**Homo sapiens Dual specificity calcium/calmodulin-dependent 3',5'-cyclic nucleotide phosphodiesterase 1A (PDE1A) [P54750]**

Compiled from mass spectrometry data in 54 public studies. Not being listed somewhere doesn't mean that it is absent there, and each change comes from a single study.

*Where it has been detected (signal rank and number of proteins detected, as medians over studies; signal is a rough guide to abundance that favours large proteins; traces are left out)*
* temporal cortex  no. 790 of 4800 (2 studies, 700 to 880)
* brain parenchyma  no. 350 of 570 (1 study)
* temporal lobe  no. 1100 of 3800 (1 study)
* frontal cortex  no. 1100 of 3900 (4 studies, 1000 to 2200)
* prefrontal cortex  no. 1800 of 8500 (1 study)
* cerebellum  no. 1200 of 3700 (5 studies, 1200 to 1500)
* middle temporal gyrus  no. 1100 of 3200 (1 study)
* dentate gyrus  no. 1500 of 4900 (1 study)
* brain  no. 1600 of 4700 (5 studies, 880 to 4000)
* premotor cortex  no. 1400 of 3700 (1 study)
* sensorimotor cortex  no. 1300 of 3200 (1 study)
* hippocampus  no. 1600 of 4100 (3 studies, 1300 to 1600)
* cortical plate  no. 1300 of 2600 (1 study)
* cerebral cortex  no. 1900 of 5500 (5 studies, 1400 to 2300)
* substantia nigra  no. 1900 of 5000 (2 studies, 1700 to 2100)
* dorsolateral prefrontal cortex  no. 1600 of 2800 (1 study)
* white matter  no. 1800 of 3600 (3 studies, 1400 to 2300)
* cortical organoids  no. 2200 of 4800 (3 studies, 2100 to 2400)
* frontal lobe  no. 1800 of 3000 (1 study)
* parietal cortex  no. 2000 of 3700 (1 study)
* olfactory bulb  no. 2200 of 3300 (1 study)
* double-positive cells  no. 3000 of 5800 (1 study)
* cardiac fibroblasts  no. 2500 of 3900 (1 study)
* neurons  no. 3200 of 5800 (1 study)
* LM3 cells  no. 3100 of 5300 (1 study)
* iPSC-derived astrocytes (Homo sapiens with JC polyomavirus)  no. 3800 of 7600 (1 study)
* telencephalic organoids  no. 3500 of 5900 (1 study)
* neural progenitor cells  no. 3500 of 5700 (1 study)
* NCI-H2030 cells  no. 3700 of 6200 (1 study)
* kidney tubulointerstitium  no. 4000 of 6800 (1 study)
* hippocampal graft (Homo sapiens with Mus musculus)  no. 4300 of 7600 (1 study)
* cerebral organoids  no. 4700 of 7700 (2 studies, 4100 to 5300)
* synovial membrane  no. 4600 of 7000 (1 study)

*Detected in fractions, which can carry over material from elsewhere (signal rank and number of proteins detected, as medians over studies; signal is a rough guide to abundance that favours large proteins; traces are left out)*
* frontal cortex, sarkosyl-insoluble fraction  no. 300 of 2100 (1 study)
* fetal cortex cerebroids, insoluble extracellular matrix fraction  no. 440 of 2500 (1 study)

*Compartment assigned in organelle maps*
* nucleus  NCI-H727 cells

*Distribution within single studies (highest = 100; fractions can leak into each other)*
* NCI-H2030 cells 100

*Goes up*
* 10-week cortical organoids differentiated from human induced pluripotent stem cells vs human induced pluripotent stem cells (UCLiOO017-A-1 line); cortical organoids (IDMA medium) vs undifferentiated iPSCs: quantified only in IDMA organoid (n=3)
* H9 human embryonic stem cells differentiating into induced neurons by NGN2 induction; day 1 vs day 0 of neuronal differentiation: 1.6× (n=2)
* H9 human embryonic stem cells differentiating into induced neurons by NGN2 induction; day 2 vs day 0 of neuronal differentiation: 3.1× (n=2)
* H9 human embryonic stem cells differentiating into induced neurons by NGN2 induction; day 4 vs day 0 of neuronal differentiation: 7.7× (n=2)
* H9 human embryonic stem cells differentiating into induced neurons by NGN2 induction; day 6 vs day 0 of neuronal differentiation: 11× (n=2); this study has 3 more such comparisons
* human KOLF2.1J iPSCs differentiated into neurons in culture; day 3 of neuronal differentiation vs undifferentiated iPSCs: quantified only in day 3 (n=5)
* neurons differentiated from human pluripotent stem cells; fragile X syndrome vs control: 2.3× (n=4)
* intact dorsal forebrain-enriched telencephalic organoids grown from human H9 embryonic stem cells; day 60 vs day 40: 1.7× (n=3)

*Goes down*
* brain microvessels isolated from post-mortem human cortex; development group (neonates and infants) vs children and adults: 4.5× (n=10)
* laser-microdissected epithelial cells from human fallopian tube lesions and high-grade serous carcinoma; invasive carcinoma vs FOXJ1-negative epithelium: 2.7× (n=6)
* day-12 induced neurons derived from human H9 embryonic stem cells; CCPG1 loss added to FAM134A/B/C and TEX264 quadruple knockout (quintuple vs quadruple knockout): 1.3× (n=3)
* human induced pluripotent stem cells 201B7 vs human dermal fibroblasts HDF1388 in culture; iPSC 201B7 vs parental dermal fibroblasts: quantified only in Fibroblasts (n=3)
* human NCI-H1944 lung adenocarcinoma cells; IFN-γ (48 h) vs no IFN-γ, both with PTP4A1 siRNA: 1.3× (n=3)
* intact dorsal forebrain-enriched telencephalic organoids grown from human H9 embryonic stem cells; day 120 vs day 90: 1.6× (n=3)
* human UM-Chor1 chordoma cells expressing Cas9; TBXT-inhibiting DARPin D4 vs control DARPin E3_5, both with non-targeting sgRNA: 5.6× (n=3)
* human UM-Chor1 chordoma cells expressing Cas9; TBXT-inhibiting DARPin D4 vs control DARPin E3_5, both with IGFBP3 knockout: 5.9× (n=3)
* tissue-engineered human veins; reconditioning with whole blood vs decellularized: 1.5× (n=15)

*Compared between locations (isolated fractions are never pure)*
* microdissected layers of human developing neocortex; cortical plate vs ventricular zone: 4.6× higher (n=4, technical repeats)
* Homo sapiens; hSYN1::dTomato+ neurons vs SOX2::EGFP+ progenitors at day 60: 4.5× higher (n=3)
* Homo sapiens; hSYN1::dTomato+ neurons vs SOX2::EGFP+ progenitors at day 90: 2.2× higher (n=3)

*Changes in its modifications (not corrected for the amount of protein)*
* S120 phosphorylation (P54750): human cardiac myocytes (HCM) in culture; 10% serum (10 min) vs untreated: 3.7× higher (n=4)